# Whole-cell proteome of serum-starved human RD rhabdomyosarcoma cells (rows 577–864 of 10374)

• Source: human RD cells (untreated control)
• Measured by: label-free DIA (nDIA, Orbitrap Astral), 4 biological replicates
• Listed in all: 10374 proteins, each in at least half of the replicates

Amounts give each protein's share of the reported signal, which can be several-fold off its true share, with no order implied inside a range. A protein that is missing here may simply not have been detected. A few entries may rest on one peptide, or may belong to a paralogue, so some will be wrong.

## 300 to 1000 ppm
• ABCF1 ATP-binding cassette sub-family F member 1
• ACAA2 3-ketoacyl-CoA thiolase, mitochondrial
• ADSL Adenylosuccinate lyase
• ADSS2 Adenylosuccinate synthetase isozyme 2
• ARPC2 Actin-related protein 2/3 complex subunit 2
• CAPNS1 Calpain small subunit 1
• CBX5 Chromobox protein homolog 5
• CNN3 Calponin-3
• DDX6 Probable ATP-dependent RNA helicase DDX6
• EML4 Echinoderm microtubule-associated protein-like 4
• FARSB Phenylalanine--tRNA ligase beta subunit
• FUBP1 Far upstream element-binding protein 1
• GSR Glutathione reductase, mitochondrial
• HMGCS2 Hydroxymethylglutaryl-CoA synthase, mitochondrial
• MAT2B Methionine adenosyltransferase 2 subunit beta
• MCM2 DNA replication licensing factor MCM2
• MTPN Myotrophin
• MYOF Myoferlin
• NUDT21 Cleavage and polyadenylation specificity factor subunit 5
• OAT Ornithine aminotransferase, mitochondrial
• OTUB1 Ubiquitin thioesterase OTUB1
• PSMC2 26S proteasome regulatory subunit 7
• RAB10 Ras-related protein Rab-10
• RAB5A Ras-related protein Rab-5A
• RALY RNA-binding protein Raly
• RARS1 Arginine--tRNA ligase, cytoplasmic
• RCC2 Protein RCC2
• RPA1 Replication protein A 70 kDa DNA-binding subunit
• RPS27 Small ribosomal subunit protein eS27
• SAFB2 Scaffold attachment factor B2
• SF3A3 Splicing factor 3A subunit 3
• SNRNP70 U1 small nuclear ribonucleoprotein 70 kDa
• TIA1 Cytotoxic granule associated RNA binding protein TIA1
• UQCRC1 Cytochrome b-c1 complex subunit 1, mitochondrial
• VAPA Vesicle-associated membrane protein-associated protein A
• VPS35 Vacuolar protein sorting-associated protein 35

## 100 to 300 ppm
• ACO2 Aconitate hydratase, mitochondrial
• ACOT7 Cytosolic acyl coenzyme A thioester hydrolase
• ACSL3 Fatty acid CoA ligase Acsl3
• ACTR1A Alpha-centractin
• ADRM1 Proteasomal ubiquitin receptor ADRM1
• AIMP1 Aminoacyl tRNA synthase complex-interacting multifunctional protein 1
• AIMP2 Aminoacyl tRNA synthase complex-interacting multifunctional protein 2
• AK2 Adenylate kinase 2, mitochondrial
• ALDH18A1 Delta-1-pyrroline-5-carboxylate synthase
• ALDH7A1 Alpha-aminoadipic semialdehyde dehydrogenase
• ANP32B Acidic leucine-rich nuclear phosphoprotein 32 family member B
• ANP32E Acidic leucine-rich nuclear phosphoprotein 32 family member E
• ANXA11 Annexin A11
• AP1B1 AP-1 complex subunit beta-1
• AP2A1 AP-2 complex subunit alpha-1
• APMAP Adipocyte plasma membrane-associated protein
• ARCN1 Coatomer subunit delta
• ARL3 ADP-ribosylation factor-like protein 3
• ARL8B ADP-ribosylation factor-like protein 8B
• ARPC3 Actin-related protein 2/3 complex subunit 3
• ATAD3A ATPase family AAA domain-containing protein 3A
• ATOX1 Copper transport protein ATOX1
• ATP2A2 Sarcoplasmic/endoplasmic reticulum calcium ATPase 2
• ATP5ME ATP synthase F(0) complex subunit e, mitochondrial
• ATP6V1A V-type proton ATPase catalytic subunit A
• BCCIP BRCA2 and CDKN1A-interacting protein
• BLVRA Biliverdin reductase A
• BZW1 eIF5-mimic protein 2
• CALD1 Caldesmon
• CAPN2 Calpain-2 catalytic subunit
• CAVIN1 Caveolae-associated protein 1
• CBR1 Carbonyl reductase [NADPH] 1
• CBR3 Carbonyl reductase [NADPH] 3
• CCAR2 Cell cycle and apoptosis regulator protein 2
• CDC37 Hsp90 co-chaperone Cdc37
• CDC42 Cell division control protein 42 homolog
• CDK1 Cyclin-dependent kinase 1
• CHMP4B Charged multivesicular body protein 4b
• CMPK1 UMP-CMP kinase
• COPB1 Coatomer subunit beta
• COTL1 Coactosin-like protein
• COX5A Cytochrome c oxidase subunit 5A, mitochondrial
• CPNE1 Copine-1
• CPNE3 Copine-3
• CRYZ Quinone oxidoreductase
• CTPS1 CTP synthase 1
• CYB5B Cytochrome b5 type B
• CYRIB CYFIP-related Rac1 interactor B
• DDB1 DNA damage-binding protein 1
• DDT D-dopachrome decarboxylase
• DDX1 ATP-dependent RNA helicase DDX1
• DDX3X ATP-dependent RNA helicase DDX3X
• DECR1 2,4-dienoyl-CoA reductase [(3E)-enoyl-CoA-producing], mitochondrial
• DHCR24 Delta(24)-sterol reductase
• DLD Dihydrolipoyl dehydrogenase, mitochondrial
• DNAJA1 DnaJ homolog subfamily A member 1
• DNAJB11 DnaJ homolog subfamily B member 11
• DNM1L Dynamin-1-like protein
• DTYMK Thymidylate kinase
• DYNLL1 Dynein light chain 1, cytoplasmic
• ECH1 Delta(3,5)-Delta(2,4)-dienoyl-CoA isomerase, mitochondrial
• ECHS1 Enoyl-CoA hydratase, mitochondrial
• EDF1 Endothelial differentiation-related factor 1
• EEF1E1 Eukaryotic translation elongation factor 1 epsilon-1
• EHD4 EH domain-containing protein 4
• EIF1B Eukaryotic translation initiation factor 1b
• EIF2S1 Eukaryotic translation initiation factor 2 subunit 1
• EIF2S3 Eukaryotic translation initiation factor 2 subunit 3
• EIF3D Eukaryotic translation initiation factor 3 subunit D
• EIF3E Eukaryotic translation initiation factor 3 subunit E
• EIF3G Eukaryotic translation initiation factor 3 subunit G
• EIF3H Eukaryotic translation initiation factor 3 subunit H
• EIF3K Eukaryotic translation initiation factor 3 subunit K
• EIF3L Eukaryotic translation initiation factor 3 subunit L
• EIF3M Eukaryotic translation initiation factor 3 subunit M
• EIF4B Eukaryotic translation initiation factor 4B
• ELOB Elongin-B
• EPRS1 Bifunctional glutamate/proline--tRNA ligase
• ESYT1 Extended synaptotagmin-1
• ETFA Electron transfer flavoprotein subunit alpha, mitochondrial
• ETFB Electron transfer flavoprotein subunit beta
• EZR Ezrin
• FABP5 Fatty acid-binding protein 5
• FAU Ubiquitin-like FUBI-ribosomal protein eS30 fusion protein
• FDPS Farnesyl pyrophosphate synthase
• FKBP10 Peptidyl-prolyl cis-trans isomerase FKBP10
• FKBP3 Peptidyl-prolyl cis-trans isomerase FKBP3
• FLNB Filamin-B
• FXR2 RNA-binding protein FXR2
• G6PD Glucose-6-phosphate 1-dehydrogenase
• GLOD4 Glyoxalase domain-containing protein 4
• GLRX Glutaredoxin-1
• GLS Glutaminase kidney isoform, mitochondrial
• GPD2 Glycerol-3-phosphate dehydrogenase, mitochondrial
• GSPT1 Eukaryotic peptide chain release factor GTP-binding subunit ERF3A
• GSTM5 Glutathione S-transferase Mu 5
• GTF2I General transcription factor II-I
• H2AC21 Histone H2A type 2-B
• HACD3 Very-long-chain (3R)-3-hydroxyacyl-CoA dehydratase 3
• HARS1 Histidine--tRNA ligase, cytoplasmic
• HINT1 Adenosine 5'-monophosphoramidase HINT1
• HNRNPAB Heterogeneous nuclear ribonucleoprotein A/B
• HNRNPF Heterogeneous nuclear ribonucleoprotein F
• HNRNPH3 Heterogeneous nuclear ribonucleoprotein H3
• HNRNPR Heterogeneous nuclear ribonucleoprotein R
• HP1BP3 Heterochromatin protein 1-binding protein 3
• HSD17B10 3-hydroxyacyl-CoA dehydrogenase type-2
• HSD17B12 Very-long-chain 3-oxoacyl-CoA reductase
• IDH1 Isocitrate dehydrogenase [NADP] cytoplasmic
• IDH2 Isocitrate dehydrogenase [NADP], mitochondrial
• IGF2BP3 Insulin-like growth factor 2 mRNA-binding protein 3
• IMMT MICOS complex subunit MIC60
• IPO9 Importin-9
• JPT2 Jupiter microtubule associated homolog 2
• KARS1 Lysine--tRNA ligase
• KIF5B Kinesin-1 heavy chain
• KRR1 KRR1 small subunit processome component homolog
• LAMP1 Lysosome-associated membrane glycoprotein 1
• LAMTOR5 Ragulator complex protein LAMTOR5
• LARS1 Leucine--tRNA ligase, cytoplasmic
• LSM2 U6 snRNA-associated Sm-like protein LSm2
• LUC7L2 Putative RNA-binding protein Luc7-like 2
• MACROH2A1 Core histone macro-H2A.1
• MAP1LC3B2/MAP1LC3B Microtubule-associated protein 1 light chain 3 beta 2
• MAPK1 Mitogen-activated protein kinase 1
• MAPRE1 Microtubule-associated protein RP/EB family member 1
• MARS1 Methionine--tRNA ligase, cytoplasmic
• MCM3 DNA replication licensing factor MCM3
• MCM4 DNA replication licensing factor MCM4
• MCM6 DNA replication licensing factor MCM6
• MCM7 DNA replication licensing factor MCM7
• MCTS1 Malignant T-cell-amplified sequence 1
• ME2 NAD-dependent malic enzyme, mitochondrial
• MRPS27 Small ribosomal subunit protein mS27
• MYG1 MYG1 exonuclease
• MYL9 Myosin regulatory light polypeptide 9
• NACA Nascent polypeptide-associated complex subunit alpha, muscle-specific form
• NARS1 Asparagine--tRNA ligase, cytoplasmic
• NCBP1 Nuclear cap-binding protein subunit 1
• NDUFA5 NADH dehydrogenase [ubiquinone] 1 alpha subcomplex subunit 5
• NIBAN2 Protein Niban 2
• NNMT Nicotinamide N-methyltransferase
• NOP2 28S rRNA (cytosine(4447)-C(5))-methyltransferase
• NUDC Nuclear migration protein nudC
• NUP93 Nuclear pore complex protein Nup93
• P4HA1 Prolyl 4-hydroxylase subunit alpha-1
• PAFAH1B1 Platelet-activating factor acetylhydrolase IB subunit beta
• PCNP PEST proteolytic signal-containing nuclear protein
• PDCD5 Programmed cell death protein 5
• PFDN5 Prefoldin subunit 5
• PFDN6 Prefoldin subunit 6
• PFKP ATP-dependent 6-phosphofructokinase, platelet type
• PFN2 Profilin-2
• PGAM5 Serine/threonine-protein phosphatase PGAM5, mitochondrial
• PGRMC1 Membrane-associated progesterone receptor component 1
• PLD3 5'-3' exonuclease PLD3
• PLEC Plectin
• PLOD2 Procollagen-lysine,2-oxoglutarate 5-dioxygenase 2
• PLOD3 Multifunctional procollagen lysine hydroxylase and glycosyltransferase LH3
• PLS3 Plastin-3
• PNPT1 Polyribonucleotide nucleotidyltransferase 1, mitochondrial
• PRMT8 Protein arginine N-methyltransferase 8
• PRPF19 Pre-mRNA-processing factor 19
• PRPF8 Pre-mRNA-processing-splicing factor 8
• PSMA2 Proteasome subunit alpha type-2
• PSMB4 Proteasome subunit beta type-4
• PSMB5 Proteasome subunit beta type-5
• PSMB6 Proteasome subunit beta type-6
• PSMB7 Proteasome subunit beta type-7
• PSMC4 26S proteasome regulatory subunit 6B
• PSMC6 26S proteasome regulatory subunit 10B
• PSMD1 26S proteasome non-ATPase regulatory subunit 1
• PSMD3 26S proteasome non-ATPase regulatory subunit 3
• PSMD4 26S proteasome non-ATPase regulatory subunit 4
• PSMD5 26S proteasome non-ATPase regulatory subunit 5
• PSMD7 26S proteasome non-ATPase regulatory subunit 7
• PSMD8 26S proteasome non-ATPase regulatory subunit 8
• PSME2 Proteasome activator complex subunit 2
• PSME3 Proteasome activator complex subunit 3
• PSPC1 Paraspeckle component 1
• PTPA Serine/threonine-protein phosphatase 2A activator
• PTRHD1 Putative peptidyl-tRNA hydrolase PTRHD1
• PUF60 Poly(U)-binding-splicing factor PUF60
• PYGB Glycogen phosphorylase, brain form
• PYGM Glycogen phosphorylase, muscle form
• QARS1 Glutamine--tRNA ligase
• RAB14 Ras-related protein Rab-14
• RAB5C Ras-related protein Rab-5C
• RAB6B Ras-related protein Rab-6B
• RAC1 Ras-related C3 botulinum toxin substrate 1
• RBM3 RNA-binding protein 3
• RBM39 RNA-binding protein 39
• RCC1 Regulator of chromosome condensation
• RHEB GTP-binding protein Rheb
• RNPEP Aminopeptidase B
• RPA3 Replication protein A 14 kDa subunit
• RPL30 Large ribosomal subunit protein eL30
• RRBP1 Ribosome-binding protein 1
• RRM2 Ribonucleoside-diphosphate reductase subunit M2
• RTRAF RNA transcription, translation and transport factor protein
• SARNP SAP domain-containing ribonucleoprotein
• SEC31A Protein transport protein Sec31A
• SET Protein SET
• SF3B2 Splicing factor 3B subunit 2
• SH3BGRL Adapter SH3BGRL
• SH3BGRL3 SH3 domain-binding glutamic acid-rich-like protein 3
• SLC25A24 Mitochondrial adenyl nucleotide antiporter SLC25A24
• SLC25A4 ADP/ATP translocase 1
• SLC3A2 Amino acid transporter heavy chain SLC3A2
• SNRPE Small nuclear ribonucleoprotein E
• SNU13 NHP2-like protein 1
• SORD Sorbitol dehydrogenase
• SPCS3 Signal peptidase complex subunit 3
• SPTBN1 Spectrin beta chain, non-erythrocytic 1
• SRPRB Signal recognition particle receptor subunit beta
• SRRT Serrate RNA effector molecule homolog
• SRSF10 Serine/arginine-rich splicing factor 10
• SRSF6 Serine/arginine-rich splicing factor 6
• SRSF9 Serine/arginine-rich splicing factor 9
• SSR4 Translocon-associated protein subunit delta
• SUMO1 Small ubiquitin-related modifier 1
• TARDBP TAR DNA-binding protein 43
• TARS1 Threonine--tRNA ligase 1, cytoplasmic
• TARS3 Threonine--tRNA ligase 2, cytoplasmic
• TBCB Tubulin-folding cofactor B
• TES Testin
• TFRC Transferrin receptor protein 1
• THY1 Thy-1 membrane glycoprotein
• TIMM44 Mitochondrial import inner membrane translocase subunit TIM44
• TIMM50 Mitochondrial import inner membrane translocase subunit TIM50
• TLN1 Talin-1
• TMCO1 Calcium load-activated calcium channel
• TMEM109 Voltage-gated monoatomic cation channel TMEM109
• TMEM33 Transmembrane protein 33
• TMEM43 Transmembrane protein 43
• TMX1 Thioredoxin-related transmembrane protein 1
• TOP2A DNA topoisomerase 2-alpha
• TPT1 Translationally-controlled tumor protein
• TRA2B Transformer-2 protein homolog beta
• TXNDC12 Thioredoxin domain-containing protein 12
• TXNL1 Thioredoxin-like protein 1
• U2SURP U2 snRNP-associated SURP motif-containing protein
• UBA2 SUMO-activating enzyme subunit 2
• UBE2L3 Ubiquitin-conjugating enzyme E2 L3
• UQCRC2 Cytochrome b-c1 complex subunit 2, mitochondrial
• VARS1 Valine--tRNA ligase
• VPS26A Vacuolar protein sorting-associated protein 26A
• WDR43 WD repeat-containing protein 43
• WDR77 Methylosome protein WDR77
• XPO1 Exportin-1
• ZC3HAV1 Zinc finger CCCH-type antiviral protein 1
• ZNF207 BUB3-interacting and GLEBS motif-containing protein ZNF207